Title: B0513.4 (Transposase), Caenorhabditis elegans

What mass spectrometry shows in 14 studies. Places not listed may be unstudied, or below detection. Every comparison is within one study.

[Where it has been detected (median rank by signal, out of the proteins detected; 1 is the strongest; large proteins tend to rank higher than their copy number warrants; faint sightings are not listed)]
adult worm — rank 59 of 1900 (1 study)
germline — rank 440 of 720 (1 study)
whole body — rank 1200 of 5100 (3 studies, 590 to 3000)
gonad — rank 1100 of 2700 (1 study)
whole animal — rank 1700 of 5200 (2 studies, 1400 to 2100)
whole organism — rank 2100 of 4100 (4 studies, 390 to 3000)

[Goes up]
adult day 10 vs adult day 1, in single whole adult Caenorhabditis elegans worms: 30x (n=10)
adult day 5 vs adult day 1, in single whole adult Caenorhabditis elegans worms: 17x (n=11)
day 6 vs day 0, wild type, in insoluble protein aggregates from Caenorhabditis elegans: 28x (n=3)
day 5 vs day 1 of adulthood, wild type, in whole adult C. elegans worms: 3.5x (n=4)
day 15 vs day 1 of adulthood, wild type, in whole adult C. elegans worms: 4.3x (n=4)
adult day 12 vs adult day 2, both control RNAi, in whole adult Caenorhabditis elegans worms fed E. coli HT115: 4x (n=5)
ptl-1(ok621) knockout vs wild type, in whole adult Caenorhabditis elegans worms at day 2: 2.3x (n=3)

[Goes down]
mobility class C vs mobility class A, in single whole aged Caenorhabditis elegans worms: 2.5x (n=10)
mobility class C vs mobility class B, in single whole aged Caenorhabditis elegans worms: 2.7x (n=10)